Title: Proteins in serum-free conditioned medium from a normal mouse brain endothelial cell line (rows 1–403 of 2015)

A normal mouse brain microvascular endothelial cell line was grown to near confluence, washed and left for 24 hours in serum-free medium. The conditioned medium was filtered and its proteins were precipitated and identified by mass spectrometry. This secretome served as the normal reference in a comparison with a tumour-derived brain endothelial line.

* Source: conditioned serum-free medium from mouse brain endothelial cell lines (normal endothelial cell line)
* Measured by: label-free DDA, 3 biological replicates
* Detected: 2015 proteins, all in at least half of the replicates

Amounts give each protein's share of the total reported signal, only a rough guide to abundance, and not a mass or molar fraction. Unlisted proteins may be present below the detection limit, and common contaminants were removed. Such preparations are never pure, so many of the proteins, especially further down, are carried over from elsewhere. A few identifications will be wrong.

Fn1: 8.8%; Sparc: 4.6%; Nid1: 2.8%; Actb: 2.5%; Fstl1: 2%; C3: 1.9%; Igfbp3: 1.6%; Psap: 1.6%; Ctla2a: 1.4%; Vim: 1.4%; Igfbp4: 1.1%; Tnc: 1.1%; Plec: 0.98%.
Actn4: 0.93%; Ctsd: 0.91%; Plau: 0.91%; Nme1: 0.87%; Ctsl: 0.86%; Flnb: 0.83%; Hspa8: 0.81%; Pkm: 0.8%; Ppia: 0.8%; Nucb1: 0.8%; Eef2: 0.77%; Timp2: 0.76%; Serpine1: 0.73%.
Ywhaz: 0.71%; Msn: 0.71%; Cpe: 0.68%; Ctsb: 0.65%; Actbl2: 0.63%; Adamts1: 0.63%; Grn: 0.62%; Tpm3-rs7: 0.6%; Flna: 0.58%; Acta2: 0.58%; Ldha: 0.58%; Pdia3: 0.56%; Col4a2: 0.54%.
Eef1a1: 0.52%; Ppib: 0.52%; Sptan1: 0.51%; Stab1: 0.5%; Pgk1: 0.49%; Prcp: 0.48%; Cdh5: 0.46%; Lamb1: 0.44%; Fbln5: 0.44%; Lamc1: 0.41%; Mdh2: 0.39%; Ctsa: 0.39%; Prdx1: 0.38%.
Eno1: 0.37%; Myh9: 0.37%; Tubb5: 0.36%; Aldoa: 0.36%; Lcn2: 0.36%; S100a6: 0.35%; Vcl: 0.35%; Hspa5: 0.34%; Cfl1: 0.33%; Ccn2: 0.33%; Thbs1: 0.33%; Fkbp5: 0.32%; Ahnak: 0.31%.
Pxdn: 0.31%; Lgals1: 0.3%; Ywhae: 0.3%; B2m: 0.29%; Tuba1a: 0.29%; Tcn2: 0.28%; Ppic: 0.28%; Gapdh: 0.28%; Fst: 0.28%; Prdx6: 0.27%; Tpi1: 0.27%; Hspg2: 0.26%; Actn1: 0.26%.
Wdr1: 0.26%; Col4a1: 0.25%; P4hb: 0.25%; Pfn1: 0.25%; Hsp90ab1: 0.24%; Npc2: 0.24%; Gdi2: 0.24%; Tpm4: 0.24%; Fat1: 0.23%; Ywhah: 0.23%; Lama5: 0.23%; Lbp: 0.23%; Vwf: 0.23%.
Sptbn1: 0.23%; Col18a1: 0.22%; Clstn1: 0.22%; Hnrnpa2b1: 0.21%; Procr: 0.21%; Cst3: 0.2%; Ace: 0.2%; Lmna: 0.2%; Tln1: 0.19%; Gusb: 0.19%; Ecm1: 0.19%; Ncl: 0.18%; Adam10: 0.18%.
Nptx1: 0.18%; Ldlr: 0.18%; Msln: 0.17%; Man2b1: 0.17%; Calu: 0.17%; Gpi: 0.17%; Fscn1: 0.17%; Calm2: 0.17%; Ccl2: 0.16%; Ctsz: 0.16%; Nucb2: 0.16%; Tkt: 0.16%; Plod3: 0.16%.
Qsox1: 0.15%; Pf4: 0.15%; Uba1: 0.15%; Hexb: 0.15%; Cltc: 0.15%; Gsto1: 0.14%; Tpt1: 0.14%; Hnrnpa1: 0.14%; Cct8: 0.14%; Pdcd6ip: 0.14%; Sod1: 0.14%; Eif4a1: 0.14%; Ywhag: 0.13%.
Esd: 0.13%; Rpl6: 0.13%; Arsa: 0.13%; Serpinh1: 0.13%; Man1a1: 0.13%; Nme2: 0.13%; Vcp: 0.13%; Pgam1: 0.13%; Lama4: 0.13%; Rpl5: 0.12%; Mfge8: 0.12%; Hsp90b1: 0.12%; Cap1: 0.12%.
Csf1: 0.12%; Ganab: 0.12%; Pabpc1: 0.12%; Prdx2: 0.12%; Rps16: 0.12%; Stip1: 0.12%; Txn: 0.12%; Anxa1: 0.12%; Anxa2: 0.11%; Timp1: 0.11%; Got2: 0.11%; Tpp1: 0.11%; Arhgdia: 0.11%.
Rps4x: 0.11%; Rps27a: 0.11%; Lyve1: 0.11%; Txnrd1: 0.11%; Flnc: 0.11%; Mmp3: 0.11%; Pebp1: 0.11%; App: 0.11%; Rps3a: 0.1%; Cct6a: 0.099%; Hspa4: 0.097%; Tbca: 0.094%; Eif5a: 0.092%.
Ywhab: 0.09%; Rps3: 0.089%; Pdia6: 0.088%; Rps9: 0.086%; Iqgap1: 0.086%; Lamb2: 0.086%; Bgn: 0.085%; Scpep1: 0.085%; Pls3: 0.084%; Rpl10a: 0.084%; Ctsh: 0.083%; Asah1: 0.081%; Eef1g: 0.081%.
Lgmn: 0.079%; Psma6: 0.078%; Rps8: 0.077%; Cct4: 0.077%; Hnrnpa3: 0.077%; Psma1: 0.077%; Rpl4: 0.076%; Arpc1b: 0.075%; Cct3: 0.075%; Cp: 0.075%; Ltbp1: 0.074%; Mthfd1: 0.074%; Man2a1: 0.074%.
Gns: 0.074%; Rps18: 0.074%; Taldo1: 0.073%; Npm1: 0.073%; Serpinb6: 0.073%; Tie1: 0.073%; Calr: 0.072%; Ehd2: 0.072%; Plbd2: 0.071%; Fasn: 0.07%; Arpc2: 0.07%; Ccn1: 0.07%; Psma7: 0.07%.
Ywhaq: 0.068%; Rack1: 0.068%; Rock2: 0.067%; Pdlim1: 0.066%; Atp6ap2: 0.065%; Jpt2: 0.065%; Gask1b: 0.064%; Tcp1: 0.063%; Igfbp7: 0.062%; Rars1: 0.062%; Cct5: 0.062%; Cct2: 0.062%; Psma4: 0.062%.
Myl6: 0.06%; Hspd1: 0.06%; Ppt1: 0.06%; Gars1: 0.059%; Ddb1: 0.058%; Hexa: 0.058%; Arpc3: 0.058%; Hspe1: 0.057%; Oaf: 0.057%; Fbln2: 0.057%; Pgd: 0.056%; Rbm3: 0.055%; Dync1h1: 0.055%.
Hnrnpab: 0.055%; Ctnna1: 0.054%; Rpl3: 0.054%; Fabp5: 0.054%; Rps7: 0.053%; Col8a1: 0.053%; Vcam1: 0.053%; Acly: 0.053%; Anxa3: 0.053%; Lap3: 0.052%; Man2b2: 0.052%; Ctbs: 0.052%; Itm2b: 0.052%.
Rpl27: 0.052%; Vat1: 0.051%; Swap70: 0.051%; Ftl1: 0.051%; Septin7: 0.051%; Prep: 0.051%; Fth1: 0.051%; Rpsa: 0.051%; Rdx: 0.05%; Ddx5: 0.05%; Septin11: 0.05%; Septin2: 0.05%; Hspa13: 0.05%.
Rps25: 0.05%; Coro1c: 0.049%; Kpnb1: 0.049%; Syncrip: 0.048%; Prdx5: 0.048%; Sema3a: 0.048%; Clu: 0.048%; Got1: 0.048%; Rps12: 0.048%; Col5a1: 0.048%; Cpq: 0.047%; Lta4h: 0.047%; Cdh2: 0.047%.
Glo1: 0.047%; Actr3: 0.047%; Dag1: 0.046%; Rbbp7: 0.046%; Aco2: 0.046%; Rpl7: 0.045%; Lrp1: 0.045%; Pecam1: 0.045%; Akr1a1: 0.045%; Actr2: 0.045%; Pa2g4: 0.045%; Ranbp1: 0.044%; Kars1: 0.044%.
Rpl10: 0.044%; Nrp2: 0.043%; Ppp1ca: 0.043%; Rpl15: 0.042%; Cttn: 0.042%; Flrt2: 0.042%; Bmp1: 0.042%; Hsp90aa1: 0.042%; Ehd1: 0.042%; Pitpna: 0.042%; Cd109: 0.041%; Ptbp1: 0.041%; Aplp2: 0.041%.
Akap12: 0.041%; Gstp1: 0.041%; Igf2: 0.041%; Itgb1: 0.041%; Dnajb11: 0.041%; Lasp1: 0.04%; Naga: 0.04%; Cald1: 0.04%; Dpysl2: 0.04%; Eef1b: 0.04%; Ppp2r1a: 0.039%; Rps20: 0.039%; Pros1: 0.039%.
Psma3: 0.039%; Lmnb1: 0.039%; Hprt1: 0.038%; Ran: 0.038%; Rpl14: 0.037%; Eif2s3x: 0.037%; Ube2l3: 0.037%; Nasp: 0.037%; Sdf4: 0.037%; Rpl12: 0.037%; Creg1: 0.037%; H4c1: 0.037%; Hnrnpk: 0.037%.
S100a11: 0.037%; Fuca1: 0.037%; B4galt1: 0.036%; Igf1: 0.036%; Col1a1: 0.036%; Snd1: 0.036%; Capg: 0.036%; Rnaset2a: 0.036%; Psma2: 0.036%; Ppid: 0.036%; Vldlr: 0.036%; Rps11: 0.036%; Thumpd1: 0.035%.
Matn2: 0.035%; Hk1: 0.035%; Ehd4: 0.035%; Rps2: 0.035%; Lipa: 0.035%; Crip2: 0.035%; Clic1: 0.034%; Psmd11: 0.034%; Cd93: 0.034%; Ddx39b: 0.034%; Pdia4: 0.034%; Ezr: 0.034%; Igsf8: 0.034%.
Hars1: 0.034%; Cnbp: 0.034%; Gstm2: 0.034%; Uggt1: 0.033%; Pafah1b1: 0.033%; G6pdx: 0.033%; Atp5f1b: 0.033%; Ptprk: 0.033%; Pam: 0.033%; Tagln2: 0.033%; Niban2: 0.032%; Col5a2: 0.032%; Nrp1: 0.032%.
Glud1: 0.032%; Atic: 0.032%; Cd34: 0.032%; Atp6ap1: 0.032%; Dstn: 0.032%; Vps35: 0.031%; Akr1b8: 0.031%; Cct7: 0.031%; Atp6v1a: 0.031%; Manf: 0.031%; Rhoa: 0.03%; Rpl17: 0.03%; Lfng: 0.03%.
Rps28: 0.03%; Gnb2: 0.03%; Ppa1: 0.03%; Ptprb: 0.029%; Hyou1: 0.029%; Rpl18: 0.029%; Psat1: 0.029%; Cant1: 0.029%; Ccn3: 0.029%; Ttn: 0.029%; Sdcbp: 0.029%; Smpd1: 0.029%; Rplp2: 0.029%.
Pnp: 0.029%; Rpl13: 0.029%; Masp1: 0.029%; Twf1: 0.029%; Cacybp: 0.028%; Serbp1: 0.028%; Clic4: 0.028%; Cs: 0.028%; Snrpd3: 0.028%; Atox1: 0.028%; Psmb1: 0.028%; Mapk1: 0.028%; Hnrnpd: 0.028%.

The most abundant proteins are secreted extracellular matrix and matricellular components: fibronectin, SPARC, nidogen-1, tenascin, collagen IV and laminin chains, alongside IGF-binding proteins, complement C3, and proteases and their regulators such as urokinase, PAI-1 and TIMP2. Endothelial identity shows in VE-cadherin (Cdh5) and stabilin-1. Cytoplasmic proteins such as actin, vimentin, glycolytic enzymes and elongation factors also appear; in conditioned medium these usually come from dying cells or extracellular vesicles rather than classical secretion.